Title: Proteins co-purifying with GFP-tagged GCN-1 from Caenorhabditis elegans

Lysates of worms expressing GFP-tagged GCN-1 were incubated with GFP-Trap beads, and the bound proteins were compared by label-free mass spectrometry with those from untagged wild-type N2 worms handled the same way. GCN-1 is the worm homologue of GCN1, a large HEAT-repeat protein that binds collided ribosomes. It is implicated here in clearing proteins made by stop-codon readthrough.

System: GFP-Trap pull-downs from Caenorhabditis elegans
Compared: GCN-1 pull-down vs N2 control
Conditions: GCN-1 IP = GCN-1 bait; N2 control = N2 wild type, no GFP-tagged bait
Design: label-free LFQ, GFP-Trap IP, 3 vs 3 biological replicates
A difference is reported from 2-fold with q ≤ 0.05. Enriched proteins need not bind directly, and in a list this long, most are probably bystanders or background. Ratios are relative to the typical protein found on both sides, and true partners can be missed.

Of 1122 proteins tested, 241 were enriched.

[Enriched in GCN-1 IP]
gene	accession	protein_name	fold_change	consistent_replicates
gcn-1	B3CJ34	TOG domain-containing protein	5300×	3/3
acdh-1	H2KZG6	Short/branched chain specific acyl-CoA dehydrogenase, mitochondrial	220×	3/3
plin-1	A8WHP8	Perilipin-1 homolog	87×	3/3
abcf-3	Q20306	ABC transporter domain-containing protein	52×	3/3
pgl-3	G5EBV6	Guanyl-specific ribonuclease pgl-3	44×	3/3
chdp-1	P91027	Calponin homology domain-containing protein	43×	3/3
prx-19	P34453	Putative peroxisomal biogenesis factor 19	23×	3/3
gst-4	Q21355	Glutathione S-transferase 4	20×	3/3
C05C10.3	Q09450	Probable succinyl-CoA:3-ketoacid coenzyme A transferase, mitochondrial	18×	3/3
msra-1	O02089	peptide-methionine (S)-S-oxide reductase	17×	3/3
CELE_F35G12.12	Q20058	26S proteasome non-ATPase regulatory subunit 5	17×	3/3
copd-1	Q09236	Probable coatomer subunit delta	16×	3/3
hcp-1	O76447	HoloCentric chromosome binding Protein	15×	3/3
cope-1	O62246	Coatomer subunit epsilon	14×	3/3
ruvb-1	O17607	RuvB-like 1	12×	3/3
far-1	P34382	Fatty-acid and retinol-binding protein 1	12×	3/3
spr-2	Q18240	Suppressor of presenilin-2	12×	3/3
clik-1	Q23050	Calponin-like protein OV9M	11×	3/3
Y53F4B.39	Q95Q18	Beta-lactamase-like protein 2 homolog	9.9×	3/3
lron-7	H2L0D5	LRRCT domain-containing protein	9.8×	3/3
npa-1	G5EF32	Nematode polyprotein allergen related, post-translationnally cleaved, the diverse 14.5 kDa cleavage products bind lipids and retinol (164.6 kD) (Npa-1)	9.5×	3/3
sgt-1	Q21746	SGTA homodimerisation domain-containing protein	8.9×	3/3
top-2	Q23670	DNA topoisomerase 2 top-2	8.8×	3/3
dhs-9	Q9N538	Dehydrogenase/reductase SDR family member 1	8.6×	3/3
ima-2	P91276	Importin subunit alpha-2	8.4×	3/3
copb-1	Q9TYL9	Coatomer subunit beta	8.4×	3/3
CELE_T19B10.2	Q22562	DUF19 domain-containing protein	7.4×	3/3
tin-44	O02161	Probable mitochondrial import inner membrane translocase subunit tin-44	6.9×	3/3
hach-1	Q8MNT7	3-hydroxyisobutyryl-CoA hydrolase, mitochondrial	6.8×	3/3
far-2	P34383	Fatty-acid and retinol-binding protein 2	6.6×	3/3
clu-1	P34466	Clustered mitochondria protein homolog	6.3×	3/3
dnj-12	O45502	DNaJ domain (Prokaryotic heat shock protein)	6.3×	3/3
sars-1	Q18678	Probable serine--tRNA ligase, cytoplasmic	6.1×	3/3
copb-2	Q20168	Probable coatomer subunit beta'	5.8×	3/3
lea-1	H2FLK8	Plant Late Embryo Abundant (LEA) related	5.5×	3/3
F09E5.3	Q19264	Putative deoxyribose-phosphate aldolase	5.5×	3/3
rpb-8	Q19826	Probable DNA-directed RNA polymerases I, II, and III subunit RPABC3	5.4×	3/3
ncs-2	P36609	Neuronal calcium sensor 2	5.4×	3/3
sec-61.G	Q19967	Protein transport protein Sec61 subunit gamma	5.3×	3/3
C46C2.5	Q9U3M0	DUF19 domain-containing protein	5.2×	3/3
hip-1	G5EE04	STI1 domain-containing protein	4.8×	3/3
dnj-19	O16303	DNaJ domain (Prokaryotic heat shock protein)	4.8×	3/3
vps-29	Q9XVX5	Vacuolar protein sorting-associated protein 29	4.8×	3/3
nol-58	O45012	Nop domain-containing protein	4.8×	3/3
ppm-2	P49596	Probable protein phosphatase 2C T23F11.1	4.8×	3/3
rad-23	Q23451	UV excision repair protein RAD23	4.8×	3/3
ufd-2	Q09349	Ubiquitin conjugation factor E4 ufd-2	4.6×	3/3
copa-1	Q9N4H7	Coatomer subunit alpha	4.3×	3/3
npp-21	Q5WRT8	TPR_MLP1_2 domain-containing protein	4.3×	3/3
srpa-72	P91240	Signal recognition particle subunit SRP72	4.2×	3/3
rps-10	O01869	Plectin/eS10 N-terminal domain-containing protein	4.1×	3/3
mcm-4	Q95XQ8	DNA replication licensing factor mcm-4	4.1×	3/3
cas-1	H2L023	Adenylyl cyclase-associated protein	4.1×	3/3
ima-3	Q19969	Importin subunit alpha-3	3.8×	3/3
eif-3.j	Q9XWP7	Eukaryotic translation initiation factor 3 30 kDa subunit	3.8×	3/3
yop-1	Q9N4G8	Receptor expression-enhancing protein	3.8×	3/3
etfb-1	Q9TXI4	Electron transfer flavoprotein subunit beta	3.7×	3/3
apa-2	Q22601	AP-2 complex subunit alpha	3.7×	3/3
CELE_F40A3.6	O16266	Uncharacterized protein	3.6×	3/3
pyr-1	Q18990	Multifunctional protein pyr-1	3.6×	3/3
cee-1	Q19824	Conserved Edge Expressed protein	3.5×	3/3
vig-1	H2KYR1	Hyaluronan/mRNA-binding protein domain-containing protein	3.4×	3/3
atp-4	O16517	ATP synthase-coupling factor 6, mitochondrial	3.4×	3/3
cpz-1	G5EGP8	Cathepsin Z-1	3.4×	3/3
hmp-1	P90947	Alpha-catenin-like protein hmp-1	3.4×	3/3
ifg-1	B5BM23	MIF4G domain-containing protein	3.3×	3/3
T19H12.2	O01615	Acidic leucine-rich nuclear phosphoprotein 32-related protein 2	3.3×	3/3
txdc-12.2	Q9N5S7	Thioredoxin domain-containing protein	3.3×	3/3
F09B12.3	O62146	Putative phospholipase B-like 2	3.3×	3/3
prmt-9	O02325	PRotein arginine MethylTransferase	3.3×	3/3
pyc-1	O17732	Pyruvate carboxylase 1	3.3×	3/3
zwl-1	Q95XP9	Protein zwilch homolog	3.2×	3/3
pcn-1	O02115	Proliferating cell nuclear antigen	3.2×	3/3
argk-1	O45518	arginine kinase	3.2×	3/3
hadb-1	P34255	Probable 3-ketoacyl-CoA thiolase	3.2×	3/3
car-1	Q9XW17	Protein LSM14 homolog car-1	3.1×	3/3
kat-1	Q22100	Acetyl-CoA acetyltransferase homolog, mitochondrial	3.1×	3/3
CELE_F20G2.2	Q93545	DeHydrogenases, Short chain	3.1×	3/3
srpa-68	Q20822	Signal recognition particle subunit SRP68	3×	3/3
rpn-13	Q09289	Proteasomal ubiquitin receptor ADRM1 homolog	3×	3/3
aars-2	O01541	Alanine--tRNA ligase, cytoplasmic	3×	3/3
hrpa-1	Q22037	Heterogeneous nuclear ribonucleoprotein A1	3×	3/3
mdh-2	O02640	Malate dehydrogenase, mitochondrial	2.9×	3/3
cytb-5.2	O01816	Cytochrome b5 heme-binding domain-containing protein	2.9×	3/3
lmp-1	Q11117	LAMP family protein lmp-1	2.9×	3/3
Y54F10AM.8	Q9BL07	Putative phospholipase B-like 3	2.9×	3/3
snb-1	O02495	Synaptobrevin-1	2.9×	3/3
CELE_F59B1.2	O61880	Secreted protein	2.8×	3/3
F27D4.4	Q93618	Zinc finger CCCH domain-containing protein 15 homolog	2.8×	3/3
atp-5	Q17763	ATP synthase subunit d, mitochondrial	2.8×	3/3
F27D4.1	Q93615	Probable electron transfer flavoprotein subunit alpha, mitochondrial	2.8×	3/3
mup-2	Q27371	Troponin T	2.8×	3/3
rpn-12	Q23449	26S proteasome non-ATPase regulatory subunit 8	2.7×	3/3
pgl-1	Q9TZQ3	Guanyl-specific ribonuclease pgl-1	2.7×	3/3
lin-53	P90916	Probable histone-binding protein lin-53	2.6×	3/3
rpt-5	O76371	26S protease regulatory subunit 6A	2.6×	3/3
rps-24	Q1XFY9	Small ribosomal subunit protein eS24	2.6×	3/3
dss-1	Q95Y72	Probable 26S proteasome complex subunit dss-1	2.6×	3/3
chc-1	P34574	Probable clathrin heavy chain 1	2.5×	3/3
F58F12.1	Q09544	ATP synthase subunit delta, mitochondrial	2.5×	3/3
CELE_Y57G11B.5	O18224	DUF19 domain-containing protein	2.5×	3/3
unc-87	P37806	Protein unc-87	2.5×	3/3
sdha-2	O44954	Succinate dehydrogenase [ubiquinone] flavoprotein subunit, mitochondrial	2.5×	3/3
acdh-9	Q95YB2	Isobutyryl-CoA dehydrogenase, mitochondrial	2.4×	3/3
ubh-4	Q09444	Ubiquitin carboxyl-terminal hydrolase ubh-4	2.4×	3/3
uaf-1	P90978	Splicing factor U2AF 65 kDa subunit	2.4×	3/3
adk-1	Q93934	Adenosine kinase	2.4×	3/3
rab-7	Q23146	Ras-related protein Rab-7a	2.4×	3/3
tomm-22	O17287	Mitochondrial import receptor subunit TOM22 homolog	2.3×	3/3
ssb-1	O01806	Lupus La protein	2.3×	3/3
asp-4	Q21966	Aspartic protease 4	2.3×	3/3
rab-6.1	P34213	Ras-related protein rab-6.1	2.3×	3/3
cdc-48.1	P54811	Transitional endoplasmic reticulum ATPase homolog 1	2.3×	3/3
CELE_F55B11.2	O17891	DUF19 domain-containing protein	2.3×	3/3
eif-3.K	Q9XUP3	Eukaryotic translation initiation factor 3 subunit K	2.3×	3/3
idha-1	Q93714	Probable isocitrate dehydrogenase [NAD] subunit alpha, mitochondrial	2.3×	3/3
fib-1	Q22053	rRNA 2'-O-methyltransferase fibrillarin	2.3×	3/3
unc-108	O01577	Ras-related protein Rab-2	2.3×	3/3
pat-10	G5EF37	EF-hand domain-containing protein	2.2×	3/3
wdr-4	Q23232	tRNA (guanine-N(7)-)-methyltransferase non-catalytic subunit	2.2×	3/3
rpb-5	Q9N5K2	DNA-directed RNA polymerases I, II, and III subunit RPABC1	2.2×	3/3
pgm-1	Q21742	phosphoglucomutase (alpha-D-glucose-1,6-bisphosphate-dependent)	2.2×	3/3
klc-2	P46822	Kinesin light chain	2.2×	3/3
CELE_M142.5	Q21541	AD domain-containing protein	2.2×	3/3
faxc-1	Q9NA74	GST N-terminal domain-containing protein	2.2×	3/3
gst-24	Q93694	glutathione transferase	2.2×	3/3
CELE_F17C8.9	C0P278	Aspartate dehydrogenase domain-containing protein	2.2×	3/3
ife-1	O45551	Eukaryotic translation initiation factor 4E-1	2.2×	3/3
ahsa-1	Q93168	Activator of Hsp90 ATPase AHSA1-like N-terminal domain-containing protein	2.2×	3/3
par-5	P41932	14-3-3-like protein 1	2.2×	3/3
gpdh-2	P34517	Probable glycerol-3-phosphate dehydrogenase 2	2.2×	3/3
CELE_ZK1098.11	G5EE42	Protein NATD1	2.1×	3/3
lonp-1	O44952	Lon protease homolog, mitochondrial	2.1×	3/3
daf-18	G5EE01	Phosphatidylinositol 3,4,5-trisphosphate 3-phosphatase and dual-specificity protein phosphatase daf-18	2.1×	3/3
swsn-6	Q9N4N4	Actin-related protein 4	2.1×	3/3
hsp-110	Q05036	Heat shock protein 110	2.1×	3/3
hsp-60	P50140	Chaperonin homolog Hsp-60, mitochondrial	2.1×	3/3
enol-1	Q27527	Enolase	2.1×	3/3
ech-6	P34559	Probable enoyl-CoA hydratase, mitochondrial	2.1×	3/3
kgb-1	O44408	GLH-binding kinase 1	2.1×	3/3
snrp-200	Q9U2G0	U5 small nuclear ribonucleoprotein 200 kDa helicase	2×	3/3
tkt-1	O17759	transketolase	2×	3/3
T20B12.7	P41847	Anamorsin homolog	2×	3/3
rpn-10	O61742	26S proteasome non-ATPase regulatory subunit 4	2×	3/3
cmd-1	O16305	Calmodulin	2×	3/3

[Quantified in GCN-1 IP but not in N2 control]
gene_name	accession	protein	replicates_detected
dct-18	O62277	DAF-16/FOXO Controlled, germline Tumor affecting	3/3
C02F5.3	P34280	Uncharacterized GTP-binding protein C02F5.3	3/3
clk-1	P48376	NADPH-dependent 3-demethoxyubiquinone 3-hydroxylase, mitochondrial	3/3
CELE_T26E3.4	O18131	RWD domain-containing protein	3/3
clic-1	P90961	Clathrin light chain	3/3
coq-6	O01884	Ubiquinone biosynthesis monooxygenase COQ6, mitochondrial	3/3
ppm-1.G	P49595	Protein phosphatase ppm-1.G	3/3
ubql-1	G5EFF7	Ubiquilin	3/3
apb-3	O62348	AP-3 complex subunit beta	3/3
cand-1	G5ED41	Cullin-associated NEDD8-dissociated protein 1	3/3
psmd-9	Q10920	Probable 26S proteasome non-ATPase regulatory subunit 9	3/3
copz-1	O17901	Probable coatomer subunit zeta	3/3
rips-1	O01593	Methyltransferase domain-containing protein	3/3
coq-3	O18235	Ubiquinone biosynthesis O-methyltransferase, mitochondrial	3/3
CELE_F33H2.2	O62219	Protein FAM91A1	3/3
dpy-30	Q10661	Dosage compensation protein dpy-30	3/3
elb-1	G5ECR7	RNA polymerase II transcription factor SIII p18 subunit	3/3
CELE_Y55F3AM.5	Q9N372	SPIN90/Ldb17 leucine-rich domain-containing protein	3/3
hphd-1	Q9U2M4	Hydroxyacid-oxoacid transhydrogenase, mitochondrial	3/3
mcm-3	Q9XVR7	DNA helicase	3/3
byn-1	Q20932	Uncharacterized protein byn-1	3/3
let-711	Q20937	CCR4-NOT transcription complex subunit let-711	3/3
CELE_Y97E10AR.6	Q965R9	BSD domain-containing protein	3/3
rnp-6	Q9N3S4	Poly(U)-binding-splicing factor rnp-6	3/3
mcm-6	P34647	DNA replication licensing factor mcm-6	3/3
coq-8	Q18486	Atypical kinase coq-8, mitochondrial	3/3
rad-8	Q4W4Z2	Reticulon-4-interacting protein 1, mitochondrial	3/3
npp-23	Q17872	WD_REPEATS_REGION domain-containing protein	3/3
fcp-1	Q95QG8	RNA polymerase II subunit A C-terminal domain phosphatase	3/3
C30G12.2	Q09486	DeHydrogenases, Short chain	3/3
sur-6	G5EDR3	Serine/threonine-protein phosphatase 2A regulatory subunit sur-6	3/3
argn-1	A0A1X7RC97	Arginase	3/3
CELE_Y54F10AR.1	Q965T2	Phosphatidylinositol transfer protein N-terminal domain-containing protein	3/3
C01G6.3	Q17572	Lipoprotein	3/3
clp-1	P34308	Calpain clp-1	3/3
csn-5	P91001	COP9 signalosome complex subunit 5	3/3
cuc-1	G5EE41	Copper transport protein ATOX1	3/3
tac-1	G5ECG0	Transforming acid coiled-coil-containing protein 1	3/3
imb-1	Q9BIB8	Importin N-terminal domain-containing protein	3/3
cey-4	G5EDV3	CSD domain-containing protein	3/3
dnj-13	Q20774	DnaJ homolog subfamily B member 13	3/3
CELE_K02B7.3	A5Z2W7	Phage protein	3/3
lipl-7	O17766	Lipase	3/3
drr-1	O02268	MARVEL domain-containing protein	3/3
gbf-1	G5EGS5	Golgi-specific brefeldin A-resistance guanine nucleotide exchange factor 1 homolog	3/3
ndab-1	Q9U241	Acyl carrier protein	3/3
cey-2	P91306	CSD domain-containing protein	3/3
mcm-5	Q21902	DNA replication licensing factor mcm-5	3/3
sftb-1	G5EEQ8	Splicing factor 3B subunit 1 domain-containing protein	3/3
lin-40	A0A168H9W7	ELM2 domain-containing protein	3/3
trm-2a	Q9N5L0	tRNA (uracil(54)-C(5))-methyltransferase	3/3
lsm-4	Q19952	Probable U6 snRNA-associated Sm-like protein LSm4	3/3
CELE_Y42H9AR.1	Q9N3Y1	PDZ GRASP-type domain-containing protein	3/3
fbxa-72	A0A0K3AVH4	DUF38 domain-containing protein	3/3
lsm-3	Q9U1W8	U6 snRNA-associated Sm-like protein LSm3	3/3
CELE_D2030.2	Q7YTG7	ATP-dependent Clp protease ATP-binding subunit clpX-like, mitochondrial	3/3
noah-1	H2KZ73	NOmpA Homolog (Drosophila nompA: no mechanoreceptor potential A)	3/3
nhr-49	O45666	Nuclear hormone receptor family member nhr-49	3/3
W03F9.1	O16999	Zinc finger protein ZPR1 homolog	3/3
Y18D10A.9	Q9XW12	Probable cytosolic iron-sulfur protein assembly protein CIAO1 homolog	3/3
snr-3	Q10013	Probable small nuclear ribonucleoprotein Sm D1	3/3
srlf-31	Q23614	SXP/RAL-2 family protein Ani s 5-like cation-binding domain-containing protein	3/3
metr-1	Q09582	Probable methionine synthase	3/3
spcs-2	Q9XWW1	Signal peptidase complex subunit 2	3/3
ttr-15	Q22288	Transthyretin-like protein 15	3/3
selt-1.1	Q9U3N5	Thioredoxin reductase-like selenoprotein T homolog selt-1.1	3/3
dnc-2	Q09248	Probable dynactin subunit 2	3/3
CELE_R05H5.3	Q21763	protein-disulfide reductase	3/3
dyrb-1	Q22752	Dynein light chain roadblock	3/3
clec-87	Q9XVS3	C-type lectin domain-containing protein 87	3/3
swsn-3	Q9BL39	HMG box domain-containing protein	3/3
CELE_Y47G6A.18	Q9N3S8	Golgi phosphoprotein 3 homolog sauron	3/3
atgp-1	Q9XVU3	alpha-glucosidase	3/3
ntl-9	Q18224	CCR4-NOT transcription complex subunit 9	3/3
F45G2.10	O62252	MIP18 family protein F45G2.10	3/3
tmed-4	Q9U1Z4	GOLD domain-containing protein	3/3
folt-2	O45166	Folate-like transporter 2	3/3
CELE_F39H12.3	Q20199	RIIa domain-containing protein	3/3
CELE_F57C2.5	O62265	Strictosidine synthase conserved region domain-containing protein	3/3
acs-2	O18693	Medium-chain acyl-CoA ligase ACSF2, mitochondrial	3/3
vps-35	Q21053	Vacuolar protein sorting-associated protein 35	3/3
csn-3	Q9N425	COP9 signalosome complex subunit 3	3/3
sec-16a.2	A0A4V0IKA6	Protein transport protein sec16	3/3
col-92	Q9XVG3	Nematode cuticle collagen N-terminal domain-containing protein	3/3
perm-4	O44144	PERMeable eggshell	3/3
ccf-1	Q17345	CCR4-NOT transcription complex subunit 7	3/3
csn-4	Q9N359	COP9 signalosome complex subunit 4	3/3
cyn-10	P52017	Peptidyl-prolyl cis-trans isomerase 10	3/3
drp-1	Q8WQC9	Dynamin-1-like protein drp-1	3/3
eif-1	Q967F1	SUI1 domain-containing protein	3/3
let-716	Q18038	rRNA biogenesis protein RRP5	3/3
metl-1	Q23126	tRNA (guanine-N(7)-)-methyltransferase	3/3
sel-9	O17528	Suppressor/enhancer of lin-12 protein 9	3/3
sph-1	O44511	MARVEL domain-containing protein	3/3
teg-4	O44985	Splicing factor 3B subunit 3	3/3
exoc-8	Q95Q35	Exocyst component Exo84 C-terminal domain-containing protein	3/3

Besides the bait itself, SGT-1, the worm homologue of the SGTA co-chaperone that works with BAG6 on hydrophobic proteins, is enriched. Several coatomer subunits (COPB-1, COPD-1, COPE-1, COPZ-1) and proteasome regulatory subunits are also enriched. Because the comparison is against untagged worms of a different strain, some enriched proteins may differ in abundance between the strains rather than bind GCN-1 directly.